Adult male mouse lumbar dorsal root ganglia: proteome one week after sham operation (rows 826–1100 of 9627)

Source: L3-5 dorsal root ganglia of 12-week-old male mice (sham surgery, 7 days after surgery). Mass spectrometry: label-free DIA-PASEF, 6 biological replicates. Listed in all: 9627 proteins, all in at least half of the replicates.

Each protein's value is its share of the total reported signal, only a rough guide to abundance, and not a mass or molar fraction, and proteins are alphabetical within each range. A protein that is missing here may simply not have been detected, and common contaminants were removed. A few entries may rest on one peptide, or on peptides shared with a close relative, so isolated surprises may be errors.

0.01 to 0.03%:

| gene | protein id |
| --- | --- |
| Acadm | P45952 |
| Acat2 | Q8CAY6 |
| Acbd5 | Q5XG73 |
| Acp1 | Q9D358 |
| Ak3 | Q9WTP7 |
| Akr1a1 | Q9JII6 |
| Aldh6a1 | Q9EQ20 |
| Aldh9a1 | Q9JLJ2 |
| Alg2 | Q9DBE8 |
| Amph | Q7TQF7 |
| Ankrd33 | Q8BXP5 |
| Anxa3 | O35639 |
| Ap2a2 | P17427 |
| Ap2b1 | Q9DBG3 |
| Ap2s1 | P62743 |
| Apoo | Q9DCZ4 |
| Aqp1 | Q02013 |
| Arcn1 | Q5XJY5 |
| Arl6ip1 | Q9JKW0 |
| Arl6ip5 | Q8R5J9 |
| Arpc3 | Q9JM76 |
| Atl1 | Q8BH66 |
| Atl3 | Q91YH5 |
| Atox1 | O08997 |
| Atp6v1g1 | Q9CR51 |
| Atp8a1 | P70704 |
| Atxn10 | P28658 |
| Bag3 | Q9JLV1 |
| Bles03 | Q8VD62 |
| Blvrb | Q923D2 |
| Bpnt1 | Q9Z0S1 |
| Cab39 | Q06138 |
| Capn1 | O35350 |
| Capza1 | P47753 |
| Cbr1 | P48758 |
| Cc2d1b | Q8BRN9 |
| Ccdc71 | Q8VEG0 |
| Cct6b | Q61390 |
| Cd151 | O35566 |
| Cd47 | Q61735 |
| Cd81 | P35762 |
| Ces1/Ces1c/Ces1d | Q8VCC2 |
| Cggbp1 | Q8BHG9 |
| Ckap4 | Q8BMK4 |
| Clasp1/Clasp2 | Q80TV8 |
| Cldn19 | Q9ET38 |
| Clic4 | Q9QYB1 |
| Cmas | Q99KK2 |
| Cmpk1 | Q9DBP5 |
| Cndp2 | Q9D1A2 |
| Cnn2/Cnn3 | Q08093 |
| Cnpy2 | Q9QXT0 |
| Cobll1 | Q3UMF0 |
| Col14a1 | Q80X19 |
| Col5a2 | Q3U962 |
| Copa | Q8CIE6 |
| Copb1 | Q9JIF7 |
| Cope | O89079 |
| Copg1/Copg2 | Q9QZE5 |
| Cops4 | O88544 |
| Copz1 | P61924 |
| Cox7a2 | P48771 |
| Cplx1/Cplx2 | P63040 |
| Cpne3 | Q8BT60 |
| Creld1 | Q91XD7 |
| Csde1 | Q91W50 |
| Ctbs | Q8R242 |
| Ctnna1/Ctnna2 | P26231 |
| Ctnnb1 | Q02248 |
| Cyb5r1 | Q9DB73 |
| Cyfip2 | Q5SQX6 |
| Dazap1 | Q9JII5 |
| Dbn1 | Q9QXS6 |
| Dctn1 | O08788 |
| Ddx1 | Q91VR5 |
| Ddx3x | Q62167 |
| Ddx46 | Q569Z5 |
| Ddx6 | P54823 |
| Dnaja1 | P63037 |
| Dnm3 | Q8BZ98 |
| Dnpep | Q9Z2W0 |
| Dpp4 | P28843 |
| Drp2 | Q05AA6 |
| Dusp15 | Q8R4V2 |
| Eepd1 | Q3TGW2 |
| Efhd1/Efhd2 | Q9D4J1 |
| Eif3b | Q8JZQ9 |
| Eif3g | Q9Z1D1 |
| Eif3h | Q91WK2 |
| Eif3i | Q9QZD9 |
| Eif4g1 | Q6NZJ6 |
| Eif4h | Q9WUK2 |
| Elavl4 | Q61701 |
| Ephx1 | Q9D379 |
| Erlin1/Erlin2 | Q91X78 |
| Etfdh | Q921G7 |
| Farsa | Q8C0C7 |
| Fhl1 | P97447 |
| Flnb | Q80X90 |
| Flnc | Q8VHX6 |
| Flot1 | O08917 |
| Fscn1 | Q61553 |
| Fstl1 | Q62356 |
| Fxr1 | Q61584 |
| Fxr2 | Q9WVR4 |
| G3bp1 | P97855 |
| G6pdx | Q00612 |
| Gatd3 | Q9D172 |
| Gatm | Q9D964 |
| Gfm1 | Q8K0D5 |
| Ghitm | Q91VC9 |
| Glg1 | Q61543 |
| Glrx3 | Q9CQM9 |
| Gmfb | Q9CQI3 |
| Gnai3 | Q9DC51 |
| Hagh | Q99KB8 |
| Hdgf | P51859 |
| Hibadh | Q99L13 |
| Hm13 | Q9D8V0 |
| Hmgb2 | P30681 |
| Hmox2 | O70252 |
| Hpca/Ncald | P84075 |
| Hpcal1 | P62748 |
| Hprt1 | P00493 |
| Hsd17b4 | P51660 |
| Idh2 | P54071 |
| Idh3g | P70404 |
| Igkc | P01837 |
| Impa1 | O55023 |
| Itgb6 | Q9Z0T9 |
| Jam3 | Q9D8B7 |
| Kcnab2 | P62482 |
| Klc1 | O88447 |
| Klc2 | O88448 |
| Kng1 | O08677 |
| Lama5 | Q61001 |
| Lamp2 | P17047 |
| Lamtor2 | Q9JHS3 |
| Lancl1 | O89112 |
| Lasp1 | Q61792 |
| Lgi3 | Q8K406 |
| Lin7c | O88952 |
| Lman2 | Q9DBH5 |
| Lmnb2 | P21619 |
| Lnpep | Q8C129 |
| Lpar1 | P61793 |
| Lta4h | P24527 |
| M6pr | P24668 |
| Magt1 | Q9CQY5 |
| Map2k1/Map2k2 | P31938 |
| Mapk15 | Q80Y86 |
| Mapre1 | Q61166 |
| Mapre2 | Q8R001 |
| Matr3 | Q8K310 |
| Mecp2 | Q9Z2D6 |
| Mpc1 | P63030 |
| Mrpl48 | Q8JZS9 |
| Mtdh | Q80WJ7 |
| Mtmr1 | Q9Z2C4 |
| Mtpn | P62774 |
| Mvp | Q9EQK5 |
| Myo1b | P46735 |
| Myo1c | Q9WTI7 |
| Naa15 | Q80UM3 |
| Nap1l4 | Q78ZA7 |
| Ncdn | Q9Z0E0 |
| Ncln | Q8VCM8 |
| Ndufa11 | Q9D8B4 |
| Ndufa2 | Q9CQ75 |
| Ndufa6 | Q9CQZ5 |
| Ndufb5 | Q9CQH3 |
| Ndufb8 | Q9D6J5 |
| Ndufs3 | Q9DCT2 |
| Ndufs4 | Q9CXZ1 |
| Nmt1 | O70310 |
| Nomo1 | Q6GQT9 |
| Nptn | P97300 |
| Nsdhl | Q9R1J0 |
| Nucb1 | Q02819 |
| Nufip2 | Q5F2E7 |
| Nup155 | Q99P88 |
| Nup98 | Q6PFD9 |
| Ola1 | Q9CZ30 |
| Ostf1 | Q62422 |
| Pacsin1 | Q61644 |
| Pals2 | Q9JLB0 |
| Parva | Q9EPC1 |
| Pcmt1 | P23506 |
| Pcp4 | P63054 |
| Pcyox1 | Q9CQF9 |
| Pea15 | Q62048 |
| Picalm | Q7M6Y3 |
| Pip4k2a | O70172 |
| Pitpna | P53810 |
| Plcb3 | P51432 |
| Pls3 | Q99K51 |
| Ppp1ca/Ppp1cb/Ppp1cc | P62137 |
| Ppp1cb | P62141 |
| Ppp2ca/Ppp2cb | P63330 |
| Praf2 | Q9JIG8 |
| Prdx4 | O08807 |
| Prkcb | P68404 |
| Psat1 | Q99K85 |
| Psma2 | P49722 |
| Psma3 | O70435 |
| Psmb2 | Q9R1P3 |
| Psmb7 | P70195 |
| Psmc1 | P62192 |
| Psmc5 | P62196 |
| Psmc6 | P62334 |
| Psmd1 | Q3TXS7 |
| Psmd12 | Q9D8W5 |
| Psmd14 | O35593 |
| Psmd2 | Q8VDM4 |
| Psmd3 | P14685 |
| Pzp | Q61838 |
| Qars1 | Q8BML9 |
| Qdpr | Q8BVI4 |
| Rab18 | P35293 |
| Rab3a | P63011 |
| Rab6a | P35279 |
| Ranbp1 | P34022 |
| Rbm3 | O89086 |
| Rbmx/Rbmxl1 | Q9WV02 |
| Rer1 | Q9CQU3 |
| Rgs7 | O54829 |
| Rpl32 | P62911 |
| Rrbp1 | Q99PL5 |
| Rsu1 | Q01730 |
| S100a9 | P31725 |
| Sacm1l | Q9EP69 |
| Sar1a/Sar1b | P36536 |
| Sccpdh | Q8R127 |
| Scp2 | P32020 |
| Sec23a | Q01405 |
| Septin5 | Q9Z2Q6 |
| Set | Q9EQU5 |
| Sgcd | P82347 |
| Sh3bgrl | Q9JJU8 |
| Sh3gl1/Sh3gl2 | Q62419 |
| Sncb | Q91ZZ3 |
| Snrpd3 | P62320 |
| Snrpe | P62305 |
| Snrpg | P62309 |
| Sntb1 | Q99L88 |
| Stat3 | P42227 |
| Strap | Q9Z1Z2 |
| Stx7 | O70439 |
| Stxbp6 | Q8R3T5 |
| Synm | Q70IV5 |
| Tagln3 | Q9R1Q8 |
| Tmpo | Tmpo |
| Tmsb4x | P20065 |
| Tmx4 | Q8C0L0 |
| Tns1/Tns2/Tns3 | E9Q0S6 |
| Tomm70 | Q9CZW5 |
| Tpm4 | Q6IRU2 |
| Tpp2 | Q64514 |
| Trim2 | Q9ESN6 |
| Tsg101 | Q61187 |
| Tsn | Q62348 |
| Ttc38 | A3KMP2 |
| Tubb6 | Q922F4 |
| Txnl1 | Q8CDN6 |
| Txnrd1 | Q9JMH6 |
| Ube2l3 | P68037 |
| Ubr3 | Q5U430 |
| Uggt1 | Q6P5E4 |
| Ugp2 | Q91ZJ5 |
| Uqcrb | Q9D855 |
| Vps29 | Q9QZ88 |
| Vps35 | Q9EQH3 |
| Vps45 | P97390 |
| Vsnl1 | P62761 |
| Wbp2 | P97765 |